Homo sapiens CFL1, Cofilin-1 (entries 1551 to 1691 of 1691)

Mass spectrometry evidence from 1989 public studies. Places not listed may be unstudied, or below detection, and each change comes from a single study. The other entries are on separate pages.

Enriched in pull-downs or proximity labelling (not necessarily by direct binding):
- streptavidin pull-downs of biotinylated nuclear proteins from human HCT116 cells | RBM42-APEX2 pull-down vs parental control without APEX2, both etoposide-treated | 2.3-fold (n=3)
- nascent DNA iPOND pull-downs from human HCT116 cells | EdU-biotin nascent DNA pull-down vs no biotin-azide control | 2.4-fold (n=3)
- Strep-Tactin pull-downs from human HEK293 Flp-In T-REx cells stably expressing Strep-HA tagged bait proteins | PP1alpha pull-down vs GFP alone | 4.6-fold (n=3)
- NeutrAvidin pull-downs of biotinylated proteins from human HEK293T cells expressing mitochondria-targeted BioID2 fusions | active ARL5A (Q70L) bait vs BioID2 alone | 2-fold (n=3)
- lysosome immunoprecipitations from human 293T cells expressing tagged TMEM192 | TMEM192-3xHA vs TMEM192-2xFLAG IP, in parental cells | 3.4-fold (n=4)
- lysosome immunoprecipitations from human 293T cells expressing tagged TMEM192 | TMEM192-3xHA vs TMEM192-2xFLAG IP, in TECPR2 mutant cells | 3.3-fold (n=4)
- anti-FLAG pull-downs from human HEK293T cells transfected with FLAG-tagged YARS1 vs anti-FLAG pull-downs from human HEK293T cells transfected with FLAG tag only | FLAG-YARS1 pull-down vs FLAG tag alone | 12-fold (n=3)
- streptavidin-bead pull-downs from human HEK293T cell lysate | chromatosome (unmodified H1.2) pull-down vs empty beads | 8.1-fold (n=3)
- click chemistry streptavidin pull-downs (hydroxylamine eluted) from human HEK293T cells | alk-16 labelling vs DMSO, both hydroxylamine eluted | 3.6-fold (n=3)
- immunoprecipitates from human HEK293T cells | anti-GFP vs anti-IgG pull-down, cells expressing GFP | 2.2-fold (n=3)
- anti-FLAG pull-downs from human HEK293T cells | induced MC089-FLAG pull-down vs empty vector pull-down | 2.2-fold (n=4)
- anti-HA pull-downs from human HEK293T AIFM1 knockout cells | AIFM1-HA pull-down vs mock | 3.1-fold (n=4)
- anti-FLAG pull-downs from human HEK293T cells expressing dCas9 and a CXCR4-targeting gRNA | MCP-BEL1-VP16x2 pull-down vs unfused MCP pull-down | 2.3-fold (n=4)
- anti-AAK1 immunoprecipitates from human hTERT RPE1 cells | anti-AAK1 IP from wild-type vs AAK1 knockout cells | 6.3-fold (n=4)
- BAR pull-downs from human MCF7 cells | ERα BAR vs no-primary-antibody control | 2.4-fold (n=3)
- streptavidin pull-downs of biotinylated proteins from human MDA-MB-231 cells expressing myc-BioID2, grown with biotin | BioID2-NRBP1 pull-down vs BioID2 alone | 5.8-fold (n=3)
- streptavidin pull-downs of biotinylated proteins from human MRC-5/hTERT lung fibroblasts expressing TurboID fusions | IFNAR1-TurboID vs Lyn11-GFP-TurboID, no IFN-α2 | 3.7-fold (n=2)
- streptavidin pull-downs of biotinylated proteins from human MRC-5/hTERT lung fibroblasts expressing TurboID fusions | IFNAR1-TurboID vs Lyn11-GFP-TurboID, both with IFN-α2 for 20 min | 3.8-fold (n=3)
- streptavidin pull-downs of biotinylated proteins from human MRC-5/hTERT lung fibroblasts expressing TurboID fusions | IFNAR1-TurboID vs Lyn11-GFP-TurboID, both with IFN-α2 for 60 min | 2.8-fold (n=3)
- streptavidin pull-downs of biotinylated proteins from human MRC-5/hTERT lung fibroblasts expressing TurboID fusions | STAT1-TurboID vs TurboID-GFP, no IFN-α2 | 2.6-fold (n=3); this study has 2 more such comparisons
- streptavidin pull-downs from patient-derived glioblastoma culture U3017MG | surface-biotinylated capture vs control capture, hypoxia | 7.6-fold (n=3)
- anti-GFP pull-downs from human THP-1 monocytic cells | hnRNPM-GFP pull-down vs GFP alone | 2.4-fold (n=4)
- anti-Strep pull-downs from KSHV-infected human TREx-BCBL1-RTA cells expressing strep-tagged proteins | vIRF1 AAA mutant pull-down vs GFP pull-down | 12-fold (n=2)
- anti-GFP nanobody pull-downs from nuclear extracts of human U2OS cells | YFP-PML pull-down vs wild-type control pull-down, both treated with 1 uM arsenic for 2 h | quantified only in YFP-PML arsenic (n=4)

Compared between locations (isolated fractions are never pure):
- Homo sapiens | primary adipocytes vs stromal vascular fraction | 1.7-fold lower (n=7)
- guanidine-HCl extracts of thoracic aortic aneurysm tissue from patients | anion exchange late peak vs protein extract | 4.5-fold lower (n=3)
- guanidine-HCl extracts of thoracic aortic aneurysm tissue from patients | anion exchange early peak vs protein extract | 3.3-fold lower (n=3)
- Homo sapiens ascites | EV-rich SEC fraction vs bulk protein SEC fraction | 13-fold higher (n=12)
- archival FFPE triple-negative breast cancer tissue, laser-microdissected cellular neighborhoods | immune-enriched vs tumor-enriched cellular neighborhood | 1.6-fold higher (n=4)
- Homo sapiens cardiac progenitor cells extracellular vesicles | P1 subpopulation vs unfractionated bulk sEVs | 2.5-fold higher (n=4)
- Homo sapiens cardiac progenitor cells extracellular vesicles | P2 subpopulation vs unfractionated bulk sEVs | 1.7-fold lower (n=4)
- small extracellular vesicles from human cardiac progenitor cell cultures, SEC-separated | P1 vs P2 subpopulation | 4.7-fold higher (n=4)
- Homo sapiens CD4+ T cells | nucleus vs cytosol, resting cells | 4.4-fold lower (n=3)
- Homo sapiens CD4+ T cells | membrane/organelle fraction vs cytosol, resting cells | 3.5-fold lower (n=3)
- cortical brain tissue of healthy adult humans | isolated cerebral vessels vs bulk cortical tissue | 3.1-fold lower (n=4)
- FACS-sorted cells from human cerebral organoids carrying a DCX-YFP reporter | DCX-YFP positive vs negative cells, time point 2 | 2.2-fold higher (n=3)
- Homo sapiens cerebrospinal fluid | extracellular vesicles vs input CSF | 2.3-fold higher (n=2, technical repeats)
- Homo sapiens | dermal interstitial fluid vs blood plasma | 5-fold higher (n=5)
- conditioned medium of human DiFi colorectal cancer cells grown in a 3D hollow-fiber bioreactor | non-vesicular fraction vs small EVs | quantified only in Small EVs (n=4)
- laser-microdissected epithelial cells from human fallopian tube lesions and high-grade serous carcinoma | FOXJ1-positive vs FOXJ1-negative epithelium | 1.6-fold lower (n=25)
- Homo sapiens | fibroblasts vs iPSCs | 1.9-fold higher (n=3)
- Homo sapiens | foreskin fibroblasts vs H9 embryonic stem cells | 1.6-fold higher (n=3)
- Homo sapiens | foreskin fibroblasts vs HS980 embryonic stem cells | 1.5-fold higher (n=3)
- FFPE IDH-wild-type glioblastoma tissue sections | yellow vs red HAVOC partition | 1.5-fold higher (n=3)
- Homo sapiens HEK293F cells | nuclear fraction vs cytoplasmic fraction | 2.6-fold lower (n=4)
- human HEK293T cells expressing cleavable epitope-tagged REEP5 | microsomes vs cell lysate | 1.6-fold lower (n=3)
- human HEK293T cells expressing cleavable epitope-tagged SEC61b | microsomes vs cell lysate | 1.5-fold lower (n=3)
- Homo sapiens | hepatic stellate cells vs hepatocytes | 4.5-fold higher (n=3)
- Homo sapiens | HepG2 cells vs PH5CH hepatocytes | 2.1-fold lower (n=3)
- Homo sapiens | HT-29 cells vs iPSCs | 2.1-fold higher (n=3)
- Homo sapiens iPSC-derived cortical neurons | neurites vs somata, wild-type ZNF804A | 2.5-fold higher (n=5)
- Homo sapiens | KURAMOCHI vs OVSAHO cells | 2-fold higher (n=6)
- Homo sapiens | KURAMOCHI vs NIHOVCAR3 cells | 1.6-fold higher (n=6)
- Homo sapiens | KURAMOCHI vs CAOV3 cells | 1.7-fold higher (n=6)
- Homo sapiens | liver sinusoidal endothelial cells vs hepatocytes | 4-fold higher (n=3)
- Homo sapiens | MCF-7 vs HEK293 cells | 2.9-fold higher (n=3)
- extracellular vesicles from human MDA-MB-231 breast cancer cells | MoVes vs small EVs | 2.3-fold higher (n=3)
- Homo sapiens extracellular vesicles | MDA-MB-453 exosomes vs MCF7 exosomes | 3.2-fold higher (n=4)
- serum-free conditioned medium of human MRC5 lung fibroblasts | extracellular vesicle fraction vs soluble factor fraction | 2.2-fold higher (n=5)
- human neural stem cells | nucleus vs cytosol | 1.8-fold lower (n=4)
- Homo sapiens | stroma vs tumor epithelium | 1.6-fold higher (n=15)
- Homo sapiens | skull vs pelvis | 1.7-fold lower (n=15)
- human SW480 colorectal cancer cells | small extracellular vesicles vs cell lysate | 3-fold higher (n=3)
- human SW480 colorectal cancer cells | large extracellular vesicles vs cell lysate | 3-fold higher (n=3)
- human SW480 colorectal cancer cells | small membrane-bound remnants vs cell lysate | 1.8-fold higher (n=3)
- human SW620 colorectal cancer cells | small extracellular vesicles vs cell lysate | 4.2-fold higher (n=3)
- human SW620 colorectal cancer cells | large extracellular vesicles vs cell lysate | 4.5-fold higher (n=3)
- human SW620 colorectal cancer cells | small membrane-bound remnants vs cell lysate | 2.1-fold higher (n=3)
- Homo sapiens | synovial fluid vs blood plasma | 3.4-fold higher (n=9)
- Homo sapiens trophectoderm stem cells | extruded nanovesicles vs whole cell lysate | 6.9-fold lower (n=5)
- Homo sapiens trophectoderm stem cells | extracellular vesicles vs whole cell lysate | 3.4-fold higher (n=6)
- laser-microdissected formalin-fixed post-mortem human brain tissue | white matter vs cortex in control brain | 1.7-fold higher (n=3)

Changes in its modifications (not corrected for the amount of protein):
- K144 ubiquitylation (GlyGly on lysine) (P23528): left atrial appendage tissue of patients undergoing cardiac valve surgery | atrial fibrillation vs sinus rhythm | 1.7-fold lower (n=3)
- K44 ubiquitination (diGly remnant on lysine) (P23528): human SH-SY5Y cells | CCNF knockout vs wild type | 1.5-fold lower (n=4)
- K45 ubiquitylation (GlyGly on lysine) (P23528): left atrial appendage tissue of patients undergoing cardiac valve surgery | atrial fibrillation vs sinus rhythm | 2.5-fold lower (n=3)
- S156 phosphorylation (P23528): washed blood platelets from healthy adult volunteers | CRP-XL (10 µg/ml, 5 min) vs resting | 1.8-fold lower (n=5)
- S156 phosphorylation (P23528): primary human monocyte-derived macrophages differentiated in vitro from blood CD14+ monocytes | M2a (M-CSF, then IL-4 and IL-13) vs M1 (GM-CSF, then LPS and IFN-γ) | 3.2-fold higher (n=4)
- S156 phosphorylation (P23528): human RPE1 epithelial cells | DYRK1B-SFB overexpression (doxycycline, 36 h) vs DYRK1B control line | 3.8-fold higher (n=2)
- S156 phosphorylation (P23528): human T24 bladder cancer cells | hypoxia and glucose deprivation vs normoxia and glucose-replete | 3.2-fold higher (n=3)
- S160 phosphorylation (P23528): human retinal pigment epithelial cells | USP7 inhibitor (2 h) vs untreated | 1.7-fold higher (n=3)
- S160 phosphorylation (P23528): human retinal pigment epithelial cells | USP7 inhibitor (4 h) vs untreated | 2.7-fold higher (n=2)
- S23 phosphorylation (P23528): human NCI-H358 lung cancer cells | MRTX1257 (72 h) vs DMSO | 1.4-fold lower (n=4)
- S23 phosphorylation (P23528): human retinal pigment epithelial cells | USP7 inhibitor (2 h) vs untreated | 1.9-fold higher (n=3)
- S23 phosphorylation (P23528): human retinal pigment epithelial cells | USP7 inhibitor (4 h) vs untreated | 2.2-fold higher (n=2)
- S23 phosphorylation (P23528): human RPE1 epithelial cells | DYRK1B-SFB overexpression (doxycycline, 36 h) vs DYRK1B control line | 1.4-fold lower (n=2)
- S24 phosphorylation (P23528): human 59M ovarian cancer cells | CT45 siRNA vs control siRNA, untreated | 2.8-fold lower (n=4)
- S24 phosphorylation (P23528): human 59M ovarian cancer cells | CT45 siRNA vs control siRNA, carboplatin | 3.1-fold lower (n=4)
- S24 phosphorylation (P23528): human BL-2 Burkitt lymphoma cells | 30 min anti-IgM stimulation vs unstimulated, both with DMSO solvent | 1.5-fold higher (n=2)
- S24 phosphorylation (P23528): human OVCAR5 ovarian cancer cells | cisplatin for 24 h vs untreated, V5-CT45 cells | 3.1-fold lower (n=4)
- S24 phosphorylation (P23528): human retinal pigment epithelial cells | USP7 inhibitor (2 h) vs untreated | 3.1-fold higher (n=3)
- S24 phosphorylation (P23528): human retinal pigment epithelial cells | USP7 inhibitor (4 h) vs untreated | 3.8-fold higher (n=2)
- S24 phosphorylation (P23528): human retinal pigment epithelial cells | okadaic acid vs untreated | 1.5-fold higher (n=3)
- S3 phosphorylation (P23528): human 59M ovarian cancer cells | CT45 siRNA vs control siRNA, carboplatin | 1.9-fold lower (n=4)
- S3 phosphorylation (P23528): human H1975 lung adenocarcinoma cells | osimertinib-resistant AZR3 vs sensitive parental, both treated with 50 nM osimertinib for 1 h | 1.6-fold higher (n=3)
- S3 phosphorylation (P23528): human H1975 lung adenocarcinoma cells | osimertinib-resistant AZR4 vs sensitive parental, both treated with 50 nM osimertinib for 1 h | 1.8-fold higher (n=3)
- S3 phosphorylation (P23528): human foreskin fibroblast HFF-1 cells | monkeypox virus infection (24 h) vs mock | 2.6-fold lower (n=5)
- S3 phosphorylation (P23528): human Jurkat T cells | activation for 15 min vs unstimulated | 2-fold lower (n=3)
- S3 phosphorylation (P23528): human Jurkat T cells | activation for 6 h vs unstimulated | 2-fold lower (n=3)
- S3 phosphorylation (P23528): mononuclear cells from acute myeloid leukemia patient blood, snap-frozen | overnight delay vs direct processing, both snap-frozen | 5.6-fold lower (n=2)
- S3 phosphorylation (P23528): human MM.1S multiple myeloma cells | 18 nM carfilzomib (24 h) vs DMSO | 6.1-fold higher (n=3)
- S3 phosphorylation (P23528): primary human monocyte-derived macrophages differentiated in vitro from blood CD14+ monocytes | M2a (M-CSF, then IL-4 and IL-13) vs M1 (GM-CSF, then LPS and IFN-γ) | 20-fold higher (n=4)
- S3 phosphorylation (P23528): human OVCAR5 ovarian cancer cells | cisplatin for 24 h vs untreated, V5 control cells | 2.3-fold higher (n=4)
- S3 phosphorylation (P23528): human OVCAR5 ovarian cancer cells | cisplatin for 24 h vs untreated, V5-CT45 cells | 2.3-fold higher (n=4)
- S3 phosphorylation (P23528): human retinal pigment epithelial cells | USP7 inhibitor (4 h) vs untreated | 2.2-fold higher (n=2)
- S3 phosphorylation (P23528): human RPE1 epithelial cells | DYRK1B-SFB overexpression (doxycycline, 36 h) vs DYRK1B control line | 5.2-fold higher (n=2)
- S3 phosphorylation (P23528): human RPE-1 retinal pigment epithelial cells | DYRK1A(WT)-SFB overexpression vs parental | 2.5-fold higher (n=4)
- S3 phosphorylation (P23528): human RPE-1 retinal pigment epithelial cells | kinase-dead DYRK1A(K188R)-SFB vs wild-type DYRK1A-SFB overexpression | 2.2-fold lower (n=4)
- S3 phosphorylation (P23528): human skin-derived mast cells cultured from skin | SCF (8 min) vs untreated | 1.6-fold lower (n=3)
- S3 phosphorylation (P23528): human skin-derived mast cells cultured from foreskin tissue | SCF (8 min) vs untreated | 1.6-fold lower (n=3)
- S3 phosphorylation (P23528): human pluripotent stem cells differentiating into cerebral organoids | 4 days vs 0 min of differentiation | 1.7-fold higher (n=4)
- S3 phosphorylation (P23528): human pluripotent stem cells differentiating into cerebral organoids | 8 days vs 0 min of differentiation | 2.1-fold higher (n=4)
- S3 phosphorylation (P23528): human T24 bladder cancer cells | hypoxia and glucose deprivation vs normoxia and glucose-replete | 4.5-fold lower (n=3)
- S3 phosphorylation (P23528): CMAS knockout THP-1 macrophages stimulated with LPS | lipid-tethered Siglec-9 glycopolypeptide vs vehicle, both with LPS for 5 min | 1.3-fold lower (n=3)
- S41 phosphorylation (P23528): human HCT116 cells | Salmonella infection (30 min) vs uninfected | 2.7-fold higher (n=3)
- S41 phosphorylation (P23528): human HCT116 cells | Salmonella infection (2 h) vs uninfected | 2.4-fold higher (n=3)
- S41 phosphorylation (P23528): human retinal pigment epithelial cells | USP7 inhibitor (2 h) vs untreated | 2-fold higher (n=3)
- S41 phosphorylation (P23528): human retinal pigment epithelial cells | USP7 inhibitor (4 h) vs untreated | 1.9-fold higher (n=2)
- S41 phosphorylation (P23528): human retinal pigment epithelial cells | okadaic acid vs untreated | 1.8-fold higher (n=3)
- S8 phosphorylation (P23528): human retinal pigment epithelial cells | USP7 inhibitor (4 h) vs untreated | 2.3-fold higher (n=2)
- S8 phosphorylation (P23528): human pluripotent stem cells differentiating into cerebral organoids | 4 days vs 0 min of differentiation | 2-fold higher (n=4)
- S8 phosphorylation (P23528): human pluripotent stem cells differentiating into cerebral organoids | 8 days vs 0 min of differentiation | 2.2-fold higher (n=4)
- T25 phosphorylation (P23528): human NCI-H358 lung cancer cells | MRTX1257 (72 h) vs DMSO | 1.4-fold lower (n=4)
- T25 phosphorylation (P23528): human PANC-1 pancreatic carcinoma cells | vvDD-IL2 vaccinia virus infection vs mock | 1.7-fold lower (n=4)
- T25 phosphorylation (P23528): human retinal pigment epithelial cells | USP7 inhibitor (4 h) vs untreated | 1.7-fold higher (n=2)
- T25 phosphorylation (P23528): human RPE1 epithelial cells | DYRK1B-SFB overexpression (doxycycline, 36 h) vs DYRK1B control line | 1.5-fold lower (n=2)
- T25 phosphorylation (P23528): human SW837 colorectal cancer cells | MRTX1257 (72 h) vs DMSO | 1.3-fold lower (n=4)
- T25 phosphorylation (P23528): CMAS knockout THP-1 macrophages stimulated with LPS | lipid-tethered Siglec-9 glycopolypeptide vs vehicle, both with LPS for 5 min | 1.5-fold higher (n=3)
- Y140 phosphorylation (P23528): human BL-2 Burkitt lymphoma cells | 30 min anti-IgM stimulation vs unstimulated, both with DMSO solvent | 1.5-fold higher (n=2)
- Y140 tyrosine phosphorylation (P23528): human TMD8 B-cell lymphoma cells | CSK inhibitor (120 min) vs DMSO | 1.8-fold lower (n=3)
- Y68 phosphotyrosine (P23528): washed blood platelets from healthy adult volunteers | CRP-XL (10 µg/ml, 5 min) vs resting | 1.6-fold lower (n=5)
- Y68 tyrosine phosphorylation (P23528): human HBL1 B-cell lymphoma cells | CSK inhibitor (15 min) vs DMSO | 2.1-fold lower (n=3)
- Y68 tyrosine phosphorylation (P23528): human HBL1 B-cell lymphoma cells | CSK inhibitor (120 min) vs DMSO | 2.6-fold lower (n=3)
- Y68 phosphorylation (P23528): human SW620 colorectal carcinoma cells | regorafenib, selumetinib, vemurafenib and GDC-0994 combination vs vehicle | 5.2-fold lower (n=2)
- Y68 tyrosine phosphorylation (P23528): human TMD8 B-cell lymphoma cells expressing analog-sensitive CSK-T266G | 3-IB-PP1 (15 min) vs DMSO | 2.3-fold lower (n=2)
- Y68 tyrosine phosphorylation (P23528): human TMD8 B-cell lymphoma cells expressing analog-sensitive CSK-T266G | 3-IB-PP1 (120 min) vs DMSO | 2.3-fold lower (n=2)
- Y68 tyrosine phosphorylation (P23528): human TMD8 B-cell lymphoma cells | CSK inhibitor (15 min) vs DMSO | 2.2-fold lower (n=3)
- Y68 tyrosine phosphorylation (P23528): human TMD8 B-cell lymphoma cells | CSK inhibitor (120 min) vs DMSO | 5.1-fold lower (n=3)
- Y68 phosphotyrosine (P23528): orthotopic xenograft tumours of human HPAF-II pancreatic cancer cells in NSG mice | ETC-159 (56 h) vs vehicle | quantified only in vehicle (n=5)
- Y89 phosphotyrosine (P23528): washed blood platelets from healthy adult volunteers | CRP-XL (10 µg/ml, 5 min) vs resting | 1.6-fold lower (n=5)
- Y89 tyrosine phosphorylation (P23528): human HBL1 B-cell lymphoma cells | CSK inhibitor (120 min) vs DMSO | 2-fold higher (n=3)
- Y89 phosphotyrosine (P23528): orthotopic xenograft tumours of human HPAF-II pancreatic cancer cells in NSG mice | ETC-159 (56 h) vs vehicle | 1.6-fold higher (n=5)